NCU09707, Eukaryotic translation initiation factor 3 subunit K, Neurospora crassa

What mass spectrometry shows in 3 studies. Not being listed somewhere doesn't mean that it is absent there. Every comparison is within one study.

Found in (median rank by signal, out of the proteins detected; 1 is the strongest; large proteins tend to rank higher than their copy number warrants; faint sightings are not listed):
cultured cells  no. 820 of 3200 (2 studies, 590 to 1000)
conidia  no. 1400 of 3600 (1 study)
mycelium  no. 1600 of 3600 (1 study)